# TCAIM T-cell activation inhibitor, mitochondrial in Mus musculus

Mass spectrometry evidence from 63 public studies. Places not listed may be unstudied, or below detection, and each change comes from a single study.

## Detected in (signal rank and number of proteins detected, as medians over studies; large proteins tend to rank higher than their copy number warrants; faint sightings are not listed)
• cardiomyocytes [#1800 of 5800 (2 studies, 1600 to 2000)]
• brown adipose tissue [#1900 of 6100 (3 studies, 1400 to 4200)]
• soleus muscle [#2400 of 5000 (3 studies, 2300 to 3300)]
• heart [#2600 of 4900 (9 studies, middle half 2200 to 3500)]
• subcutaneous adipose tissue [#3700 of 8700 (1 study)]
• left ventricle [#2700 of 4900 (4 studies, 2600 to 3200)]
• right ventricle [#2900 of 4900 (3 studies, 2900 to 3200)]
• kidney [#3500 of 7000 (6 studies, 2700 to 5400)]
• heart left ventricle [#3000 of 4700 (2 studies, 2900 to 3200)]
• visceral adipose tissue [#4200 of 8700 (1 study)]
• left atrium [#3300 of 5300 (2 studies, 3000 to 3700)]
• kidney tubules [#3800 of 6600 (1 study)]
• diaphragm [#3800 of 6100 (1 study)]
• brain [#5200 of 11000 (1 study)]
• liver [#4400 of 7200 (15 studies, middle half 3500 to 4700)]
• hepatocytes [#4900 of 7100 (2 studies, 4500 to 5300)]
• striatum [#5600 of 8800 (1 study)]
• thalamus [#6000 of 8800 (1 study)]
• cerebral cortex [#6000 of 8600 (1 study)]

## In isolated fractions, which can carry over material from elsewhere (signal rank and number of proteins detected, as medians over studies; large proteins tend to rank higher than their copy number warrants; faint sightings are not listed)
• heart, mitochondria [#580 of 3000 (1 study)]
• brain and spinal cord, myelin [#960 of 4400 (1 study)]
• heart left ventricle, soluble fraction [#1400 of 5500 (1 study)]

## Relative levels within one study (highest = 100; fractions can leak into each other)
• left ventricle 100, right ventricle 72, left atrium 46, right atrium 25

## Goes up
• GATA-2 -77 enhancer mutant vs wild type, in FACS-sorted blood progenitor cells from mice: quantified only in -77 mutant (n=3)
• 4 weeks vs 1 week of age, in brain of C57BL/6J mice: 1.6-fold (n=9)
• CYLD-deficient vs wild-type, day 4 of reprogramming, in mouse embryonic fibroblasts and early iPSC colonies during reprogramming with Yamanaka factors: 1.6-fold (n=3)
• 4 weeks vs 1 week of age, in kidney of C57BL/6J mice: 2.4-fold (n=10)
• IMT vs vehicle, both on a chow diet, in liver tissue of adult male C57BL/6N mice on a chow diet: 1.5-fold (n=3)
• IMT vs vehicle, both on a high-fat diet, in liver tissue of adult male C57BL/6N mice on a high-fat diet: 2.1-fold (n=3)
• IMT vs vehicle, both on a chow diet, in ultrapure mitochondria isolated from liver of adult male C57BL/6N mice on a chow diet: 1.6-fold (n=3)
• liver-specific Lonp1 knockout vs wild type, in liver of mice: 2.1-fold (n=3)
• Ba-EVs (periodontitis model) vs control EVs, in extracellular vesicles from mouse macrophage cultures: 1.5-fold (n=3)
• zygotene vs leptotene spermatocytes, in sorted male germ cells from mouse testis: 1.5-fold (n=3)
• early pachytene vs zygotene spermatocytes, in sorted male germ cells from mouse testis: 1.7-fold (n=3)
• cold (5 °C) vs thermoneutral (30 °C), 3 weeks, in subcutaneous white adipose tissue of male C57BL/6J mice: 2.2-fold (n=5)

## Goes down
• Compound 27 Elovl1 inhibitor (7 days) vs vehicle, in membrane fraction of bone marrow cells from INR leukemic mice co-cultured with bone marrow endothelial cells: 1.5-fold (n=3)
• high-fat diet vs normal chow diet, in interscapular brown adipose tissue of mice: 1.5-fold (n=4)
• FOXK1 overexpression vs empty vector, both activated with CD3/CD28 for 24 h, in primary CD4+ T cells from mice transduced with a Foxk1 vector vs primary CD4+ T cells from mice transduced with an empty vector: 1.8-fold (n=4)
• Ssbp1 knockout vs control, in ultrapure mitochondria isolated from hearts of 17-week-old mice: 1.4-fold (n=5)
• heterozygous Chchd10 mutant knock-in vs wild type, in heart tissue of mice: 1.7-fold (n=4)
• AAV wild-type Rbm20 vs PBS, in wild-type mice, in hearts of mice: 1.4-fold (n=4)
• Rbm20-R636Q homozygous (DCM) vs wild type, both given PBS, in hearts of mice: 1.5-fold (n=4)
• Rbm20 P635L knock-in vs wild type, in NP-40 soluble fraction of left ventricles of 14-17 week old mice: 1.4-fold (n=6)
• Rbm20 R636Q knock-in vs wild type, in NP-40 soluble fraction of left ventricles of 14-17 week old mice: 1.3-fold (n=6)
• CDAHFD vs regular chow, in liver of mice: 1.5-fold (n=6)
• CCl4 vs olive oil control, in liver of male C57BL/6 mice: 1.4-fold (n=3)
• fast food-mimicking diet vs low-fat diet, both at 22 °C for 24 weeks, in liver of adult male mice: 1.7-fold (n=6)
• cerulein-induced acute pancreatitis vs sham, in pancreas of mice: 1.7-fold (n=6)
• Pkp2 conditional knockout vs control, in right ventricle of mice: 1.7-fold (n=5)

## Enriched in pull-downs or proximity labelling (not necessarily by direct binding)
• FLAG-MTFP1 pull-down vs wild type control pull-down, in anti-FLAG pull-downs from hearts of adult mice: quantified only in FLAG-MTFP1 (n=4)

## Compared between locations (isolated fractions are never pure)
• kidney vs brain, in Mus musculus: 1.6-fold higher (n=2)
• left atrium vs left ventricle, in heart tissue of mice: 2.2-fold lower (n=3)
• right atrium vs right ventricle, in heart tissue of mice: 2.5-fold lower (n=3)